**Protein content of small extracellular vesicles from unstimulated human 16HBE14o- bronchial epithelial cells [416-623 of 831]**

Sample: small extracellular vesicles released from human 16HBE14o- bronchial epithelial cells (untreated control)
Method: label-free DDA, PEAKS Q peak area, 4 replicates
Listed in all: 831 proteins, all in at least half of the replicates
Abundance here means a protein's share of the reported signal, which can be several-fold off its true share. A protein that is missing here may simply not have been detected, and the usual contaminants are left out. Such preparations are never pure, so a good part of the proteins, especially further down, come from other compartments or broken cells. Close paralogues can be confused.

Copine-1 (CPNE1): 190 ppm, known location: nucleus and cytoplasm; Small ribosomal subunit protein uS19 (RPS15): 190 ppm, known location: cytoplasm; Histone H2A type 1-A (H2AC1): 180 ppm, known location: nucleus and chromosome; Beta-2-microglobulin (B2M): 180 ppm, known location: secreted and cell surface; Coatomer subunit beta' (COPB2): 180 ppm, known location: cytoplasm and cytosol; Actin-related protein 2 (ACTR2): 180 ppm, known location: cytoplasm and cytoskeleton; Protein FAM3C (FAM3C): 170 ppm, known location: secreted and cytoplasmic vesicle; ATP-dependent RNA helicase DDX3X (DDX3X): 170 ppm, known location: cell membrane and nucleus; Arginine--tRNA ligase, cytoplasmic (RARS1): 170 ppm, known location: cytoplasm and cytosol; Ubiquitin carboxyl-terminal hydrolase 14 (USP14): 170 ppm, known location: cytoplasm and cell membrane; ERO1-like protein alpha (ERO1A): 170 ppm, known location: endoplasmic reticulum and Golgi; Ras-related protein Rab-1B (RAB1B): 170 ppm, known location: cytoplasm and membrane; Mucin-16 (MUC16): 170 ppm, known location: cell membrane and secreted; Lysozyme C (LYZ): 160 ppm, known location: secreted; ADP-ribosylation factor 5 (ARF5): 160 ppm, known location: Golgi and cytoplasm; Large ribosomal subunit protein eL24 (RPL24): 160 ppm, known location: cytoplasm; Serine/arginine-rich splicing factor 7 (SRSF7): 160 ppm, known location: nucleus and cytoplasm; Ferritin light chain (FTL): 160 ppm, known location: cytoplasmic vesicle and autophagosome.
Small nuclear ribonucleoprotein Sm D1 (SNRPD1): 160 ppm, known location: cytoplasm and cytosol; 4-trimethylaminobutyraldehyde dehydrogenase (ALDH9A1): 160 ppm, known location: cytoplasm and cytosol; Proteasome subunit beta type-8 (PSMB8): 160 ppm, known location: cytoplasm and nucleus; Dipeptidyl peptidase 3 (DPP3): 160 ppm, known location: cytoplasm and cytosol; Kinectin (KTN1): 160 ppm, known location: endoplasmic reticulum; Protein disulfide-isomerase A6 (PDIA6): 160 ppm, known location: endoplasmic reticulum and cell membrane; Vacuolar protein sorting-associated protein 4B (VPS4B): 160 ppm, known location: late endosome membrane; Neutral amino acid transporter B(0) (SLC1A5): 150 ppm, known location: cell membrane and melanosome; Clathrin light chain A (CLTA): 150 ppm, known location: cytoplasmic vesicle membrane and membrane; Branched-chain-amino-acid aminotransferase, cytosolic (BCAT1): 150 ppm, known location: cytoplasm; Eukaryotic translation initiation factor 3 subunit B (EIF3B): 150 ppm, known location: cytoplasm and stress granule; Leucine--tRNA ligase, cytoplasmic (LARS1): 150 ppm, known location: cytoplasm; Small nuclear ribonucleoprotein F (SNRPF): 150 ppm, known location: cytoplasm and cytosol; Peptidyl-prolyl cis-trans isomerase FKBP4 (FKBP4): 150 ppm, known location: cytoplasm and cytosol; Far upstream element-binding protein 1 (FUBP1): 150 ppm, known location: nucleus; Macrophage-capping protein (CAPG): 150 ppm, known location: nucleus and cytoplasm; Multifunctional protein CAD (CAD): 150 ppm, known location: cytoplasm and nucleus; Nucleolar RNA helicase 2 (DDX21): 140 ppm, known location: nucleus and nucleolus.
Pigment epithelium-derived factor (SERPINF1): 140 ppm, known location: secreted and melanosome; Small glutamine-rich tetratricopeptide repeat-containing protein alpha (SGTA): 140 ppm, known location: cytoplasm and nucleus; Splicing factor, proline- and glutamine-rich (SFPQ): 140 ppm, known location: nucleus and cytoplasm; Annexin A5 (ANXA5): 140 ppm; Septin-2 (SEPTIN2): 140 ppm, known location: cytoplasm and cytoskeleton; Large ribosomal subunit protein eL21 (RPL21): 140 ppm, known location: cytoplasm and cytosol; Talin-1 (TLN1): 140 ppm, known location: cell projection and ruffle membrane; Glutamine--tRNA ligase (QARS1): 140 ppm, known location: cytoplasm and cytosol; Nucleoside diphosphate kinase B (NME2): 140 ppm, known location: cytoplasm and cell projection; Splicing factor U2AF 65 kDa subunit (U2AF2): 140 ppm, known location: nucleus; Exportin-7 (XPO7): 130 ppm, known location: cytoplasm and nucleus; Mucin-1 (MUC1): 130 ppm, known location: apical cell membrane and secreted; Coactosin-like protein (COTL1): 130 ppm, known location: cytoplasm and cytoskeleton; Syntenin-1 (SDCBP): 130 ppm, known location: cell junction and focal adhesion; Adenosine kinase (ADK): 130 ppm, known location: nucleus and cytoplasm; Small COPII coat GTPase SAR1A (SAR1A): 130 ppm, known location: endoplasmic reticulum and Golgi; Charged multivesicular body protein 5 (CHMP5): 130 ppm, known location: cytoplasm and cytosol; E3 ubiquitin-protein ligase HUWE1 (HUWE1): 130 ppm, known location: cytoplasm and nucleus.
Histone-binding protein RBBP4 (RBBP4): 130 ppm, known location: nucleus and chromosome; Methionine--tRNA ligase, cytoplasmic (MARS1): 130 ppm, known location: cytoplasm and cytosol; Unconventional myosin-Ie (MYO1E): 130 ppm, known location: cytoplasm and cytoskeleton; 26S proteasome regulatory subunit 6B (PSMC4): 130 ppm, known location: cytoplasm and nucleus; Stathmin (STMN1): 130 ppm, known location: cytoplasm and cytoskeleton; Arginase-1 (ARG1): 130 ppm, known location: cytoplasm and cytoplasmic granule; Tax1-binding protein 3 (TAX1BP3): 120 ppm, known location: cytoplasm and nucleus; Calpain-2 catalytic subunit (CAPN2): 120 ppm, known location: cytoplasm and cell membrane; Aldehyde dehydrogenase family 16 member A1 (ALDH16A1): 120 ppm; Cystatin-M (CST6): 120 ppm, known location: secreted; Thioredoxin-dependent peroxide reductase, mitochondrial (PRDX3): 120 ppm, known location: mitochondrion and cytoplasm; Single-stranded DNA-binding protein, mitochondrial (SSBP1): 120 ppm, known location: mitochondrion; rRNA 2'-O-methyltransferase fibrillarin (FBL): 120 ppm, known location: nucleus and nucleolus; Solute carrier family 2, facilitated glucose transporter member 1 (SLC2A1): 120 ppm, known location: cell membrane and melanosome; Ubiquitin carboxyl-terminal hydrolase 5 (USP5): 120 ppm, known location: cytoplasm and stress granule; Polyadenylate-binding protein 2 (PABPN1): 120 ppm, known location: nucleus and cytoplasm; Golgin subfamily B member 1 (GOLGB1): 120 ppm, known location: Golgi; Phenylalanine--tRNA ligase beta subunit (FARSB): 120 ppm, known location: cytoplasm.
Protein phosphatase 1 regulatory subunit 12A (PPP1R12A): 120 ppm, known location: cytoplasm and cytoskeleton; Integrin alpha-V (ITGAV): 120 ppm, known location: cell membrane and cell junction; CD82 antigen (CD82): 120 ppm, known location: cell membrane and cytoplasmic vesicle; 26S proteasome non-ATPase regulatory subunit 7 (PSMD7): 120 ppm; Small nuclear ribonucleoprotein G (SNRPG): 110 ppm, known location: cytoplasm and cytosol; Protein S100-P (S100P): 110 ppm, known location: nucleus and cytoplasm; Pre-mRNA-processing factor 19 (PRPF19): 110 ppm, known location: nucleus and nucleoplasm; Nicotinamide phosphoribosyltransferase (NAMPT): 110 ppm, known location: nucleus and cytoplasm; Trifunctional purine biosynthetic protein adenosine-3 (GART): 110 ppm; RNA-binding protein Raly (RALY): 110 ppm, known location: nucleus; Glycogen phosphorylase, brain form (PYGB): 110 ppm; Obg-like ATPase 1 (OLA1): 110 ppm, known location: cytoplasm and nucleus; Small nuclear ribonucleoprotein-associated protein N (SNRPN): 110 ppm, known location: nucleus; Dual specificity mitogen-activated protein kinase kinase 1 (MAP2K1): 110 ppm, known location: cytoplasm and cytoskeleton; PDZ and LIM domain protein 1 (PDLIM1): 110 ppm, known location: cytoplasm and cytoskeleton; Casein kinase II subunit beta (CSNK2B): 110 ppm, known location: nucleus; Alpha-centractin (ACTR1A): 100 ppm, known location: cytoplasm and cytoskeleton; ATP-dependent 6-phosphofructokinase, liver type (PFKL): 100 ppm, known location: cytoplasm.
Acetyl-CoA acetyltransferase, cytosolic (ACAT2): 100 ppm, known location: cytoplasm and cytosol; Deoxyribose-phosphate aldolase (DERA): 100 ppm, known location: cytoplasm and cytoplasmic granule; Tryptophan--tRNA ligase, cytoplasmic (WARS1): 100 ppm, known location: cytoplasm; Urokinase plasminogen activator surface receptor (PLAUR): 100 ppm, known location: cell membrane and cell projection; Proteasomal ubiquitin receptor ADRM1 (ADRM1): 100 ppm, known location: cytoplasm and nucleus; 14-3-3 protein eta (YWHAH): 100 ppm; Transforming protein RhoA (RHOA): 100 ppm, known location: cell membrane and cytoplasm; Galectin-1 (LGALS1): 100 ppm, known location: secreted and extracellular space; Ketosamine-3-kinase (FN3KRP): 100 ppm; 26S proteasome non-ATPase regulatory subunit 6 (PSMD6): 100 ppm; Ras-related protein Rab-11B (RAB11B): 99 ppm, known location: recycling endosome membrane and cytoplasmic vesicle; Glycine--tRNA ligase (GARS1): 99 ppm, known location: cytoplasm and cell projection; 26S proteasome non-ATPase regulatory subunit 5 (PSMD5): 98 ppm; Catenin beta-1 (CTNNB1): 97 ppm, known location: cytoplasm and nucleus; Plakophilin-1 (PKP1): 97 ppm, known location: cell junction and desmosome; Tripeptidyl-peptidase 2 (TPP2): 96 ppm, known location: cytoplasm and nucleus; LIM and SH3 domain protein 1 (LASP1): 95 ppm, known location: cytoplasm and cell cortex; Protein arginine N-methyltransferase 5 (PRMT5): 94 ppm, known location: cytoplasm and nucleus.
COP9 signalosome complex subunit 3 (COPS3): 94 ppm, known location: cytoplasm and nucleus; Lupus La protein (SSB): 94 ppm, known location: nucleus; C-C motif chemokine 5 (CCL5): 93 ppm, known location: secreted; Coatomer subunit gamma-1 (COPG1): 92 ppm, known location: cytoplasm and Golgi; Catenin delta-1 (CTNND1): 92 ppm, known location: cell junction and adherens junction; RNA-splicing ligase RtcB homolog (RTCB): 90 ppm, known location: nucleus and cytoplasm; Retinaldehyde dehydrogenase 3 (ALDH1A3): 88 ppm, known location: cytoplasm; Growth/differentiation factor 15 (GDF15): 88 ppm, known location: secreted; Heterogeneous nuclear ribonucleoprotein L (HNRNPL): 86 ppm, known location: nucleus and nucleoplasm; Destrin (DSTN): 86 ppm; WD repeat-containing protein 82 (WDR82): 85 ppm, known location: nucleus and chromosome; Ubiquitin thioesterase OTUB1 (OTUB1): 85 ppm, known location: cytoplasm; Nesprin-2 (SYNE2): 85 ppm, known location: nucleus and sarcoplasmic reticulum membrane; Casein kinase II subunit alpha (CSNK2A1): 84 ppm, known location: nucleus; Serpin H1 (SERPINH1): 84 ppm, known location: endoplasmic reticulum; Coatomer subunit beta (COPB1): 83 ppm, known location: cytoplasm and Golgi; Beta-galactosidase (GLB1): 83 ppm, known location: lysosome and cytoplasm; Nuclear ubiquitous casein and cyclin-dependent kinase substrate 1 (NUCKS1): 82 ppm, known location: nucleus and chromosome.
N-acetyl-D-glucosamine kinase (NAGK): 82 ppm; DNA repair nuclease/redox regulator APEX1 (APEX1): 82 ppm, known location: nucleus and nucleolus; Cytosolic acyl coenzyme A thioester hydrolase (ACOT7): 81 ppm, known location: cytoplasm and cytosol; Small ribosomal subunit protein eS27 (RPS27): 81 ppm, known location: cytoplasm and nucleus; Splicing factor 3A subunit 1 (SF3A1): 81 ppm, known location: nucleus; Serine/threonine-protein phosphatase PP1-beta catalytic subunit (PPP1CB): 81 ppm, known location: cytoplasm and nucleus; Amyloid-beta precursor protein (APP): 80 ppm, known location: cell membrane and membrane; Cytosol aminopeptidase (LAP3): 80 ppm, known location: cytoplasm; Signal recognition particle 14 kDa protein (SRP14): 80 ppm, known location: cytoplasm; Conserved oligomeric Golgi complex subunit 3 (COG3): 79 ppm, known location: Golgi; 26S proteasome non-ATPase regulatory subunit 8 (PSMD8): 79 ppm; Prostaglandin E synthase 3 (PTGES3): 78 ppm, known location: cytoplasm; HLA class I histocompatibility antigen, B alpha chain (HLA-B): 78 ppm, known location: cell membrane and endoplasmic reticulum; Claudin-6 (CLDN6): 77 ppm, known location: cell junction and tight junction; Calpastatin (CAST): 77 ppm; Septin-9 (SEPTIN9): 77 ppm, known location: cytoplasm and cytoskeleton; IST1 homolog (IST1): 77 ppm, known location: cytoplasmic vesicle and cytoplasm; Nucleosome assembly protein 1-like 1 (NAP1L1): 75 ppm, known location: nucleus and melanosome.
Heat shock-related 70 kDa protein 2 (HSPA2): 75 ppm, known location: cytoplasm and cytoskeleton; Farnesyl pyrophosphate synthase (FDPS): 74 ppm, known location: cytoplasm; Cytoplasmic aconitate hydratase (ACO1): 74 ppm, known location: cytoplasm and cytosol; Histone acetyltransferase type B catalytic subunit (HAT1): 71 ppm, known location: nucleus and mitochondrion; Charged multivesicular body protein 1a (CHMP1A): 71 ppm, known location: cytoplasm and endosome membrane; Dynein light chain Tctex-type 1 (DYNLT1): 71 ppm, known location: Golgi and cytoplasm; AP-1 complex subunit sigma-1A (AP1S1): 70 ppm, known location: Golgi and cytoplasmic vesicle membrane; Ly6/PLAUR domain-containing protein 3 (LYPD3): 69 ppm, known location: cell membrane; Heterogeneous nuclear ribonucleoprotein H3 (HNRNPH3): 67 ppm, known location: nucleus; Tubulin alpha chain-like 3 (TUBAL3): 67 ppm, known location: cytoplasm and cytoskeleton; Prostasin (PRSS8): 67 ppm, known location: cell membrane and secreted; Leukotriene A-4 hydrolase (LTA4H): 67 ppm, known location: cytoplasm; Ran-specific GTPase-activating protein (RANBP1): 67 ppm; Hsc70-interacting protein (ST13): 67 ppm, known location: cytoplasm; Nucleolar protein 58 (NOP58): 66 ppm, known location: nucleus and nucleolus; Serine/threonine-protein phosphatase PP1-alpha catalytic subunit (PPP1CA): 65 ppm, known location: cytoplasm and nucleus; Protein ITPRID1 (ITPRID1): 65 ppm; Laminin subunit beta-3 (LAMB3): 65 ppm, known location: secreted and extracellular space.
Spectrin beta chain, non-erythrocytic 1 (SPTBN1): 64 ppm, known location: cytoplasm and cytoskeleton; S-formylglutathione hydrolase (ESD): 64 ppm, known location: cytoplasm and cytoplasmic vesicle; E3 ubiquitin-protein ligase TRIP12 (TRIP12): 63 ppm, known location: nucleus and nucleoplasm; Large ribosomal subunit protein eL42 (RPL36A): 63 ppm, known location: cytoplasm; Endoplasmic reticulum resident protein 29 (ERP29): 63 ppm, known location: endoplasmic reticulum and melanosome; N-terminal kinase-like protein (SCYL1): 62 ppm, known location: cytoplasm and cytoskeleton; Mannose-1-phosphate guanylyltransferase regulatory subunit alpha (GMPPA): 62 ppm, known location: cytoplasm; Tropomyosin alpha-4 chain (TPM4): 62 ppm, known location: cytoplasm and cytoskeleton; Putative RNA-binding protein Luc7-like 2 (LUC7L2): 61 ppm, known location: nucleus and nucleoplasm; Band 4.1-like protein 2 (EPB41L2): 60 ppm, known location: cytoplasm and cytoskeleton; Phosphoglucomutase-1 (PGM1): 60 ppm, known location: cytoplasm; Bifunctional UDP-N-acetylglucosamine 2-epimerase/N-acetylmannosamine kinase (GNE): 59 ppm, known location: cytoplasm and cytosol; Zinc-alpha-2-glycoprotein (AZGP1): 59 ppm, known location: secreted; CTP synthase 1 (CTPS1): 59 ppm, known location: cytoplasm and cytosol; Kelch-like protein 35 (KLHL35): 59 ppm; Spermine synthase (SMS): 58 ppm; 26S proteasome regulatory subunit 4 (PSMC1): 58 ppm, known location: cytoplasm and nucleus; Glycylpeptide N-tetradecanoyltransferase 1 (NMT1): 58 ppm, known location: cytoplasm and cytosol.
Junctional adhesion molecule A (F11R): 57 ppm, known location: cell junction and tight junction; Actin-related protein 2/3 complex subunit 3 (ARPC3): 57 ppm, known location: cytoplasm and cytoskeleton; ATP synthase F(1) complex subunit beta, mitochondrial (ATP5F1B): 57 ppm, known location: mitochondrion; Coronin-1B (CORO1B): 56 ppm, known location: cytoplasm and cytoskeleton; Actin-related protein 3 (ACTR3): 56 ppm, known location: cytoplasm and cytoskeleton; Src substrate cortactin (CTTN): 56 ppm, known location: cytoplasm and cytoskeleton; Chloride intracellular channel protein 3 (CLIC3): 56 ppm, known location: nucleus and membrane; Beta-hexosaminidase subunit beta (HEXB): 56 ppm, known location: lysosome and cytoplasmic vesicle; Probable ATP-dependent RNA helicase DDX5 (DDX5): 54 ppm, known location: nucleus and nucleolus; Vacuolar protein sorting-associated protein 29 (VPS29): 54 ppm, known location: cytoplasm and membrane; Alcohol dehydrogenase class-3 (ADH5): 54 ppm, known location: cytoplasm; Importin subunit alpha-1 (KPNA2): 54 ppm, known location: cytoplasm and nucleus; Nuclear migration protein nudC (NUDC): 53 ppm, known location: cytoplasm and cytoskeleton; Heterogeneous nuclear ribonucleoprotein A/B (HNRNPAB): 53 ppm, known location: nucleus and cytoplasm; Polypeptide N-acetylgalactosaminyltransferase 3 (GALNT3): 53 ppm, known location: Golgi; eIF5-mimic protein 2 (BZW1): 53 ppm; Lipopolysaccharide-responsive and beige-like anchor protein (LRBA): 53 ppm, known location: cell membrane and endoplasmic reticulum; ATP-dependent DNA helicase Q1 (RECQL): 52 ppm, known location: nucleus.
Integrin alpha-3 (ITGA3): 51 ppm, known location: cell membrane and cell projection; Dihydropyrimidinase-related protein 2 (DPYSL2): 51 ppm, known location: cytoplasm and cytosol; Far upstream element-binding protein 2 (KHSRP): 51 ppm, known location: nucleus and cytoplasm; Tubulointerstitial nephritis antigen-like (TINAGL1): 50 ppm, known location: secreted; SUMO-activating enzyme subunit 2 (UBA2): 50 ppm, known location: cytoplasm and nucleus; Basal cell adhesion molecule (BCAM): 49 ppm, known location: cell membrane; Follistatin-related protein 1 (FSTL1): 49 ppm, known location: secreted; ADP-ribosylation factor 6 (ARF6): 48 ppm, known location: cytoplasm and cytosol; Actin-related protein 2/3 complex subunit 2 (ARPC2): 48 ppm, known location: cytoplasm and cytoskeleton; Protein RCC2 (RCC2): 48 ppm, known location: nucleus and nucleolus.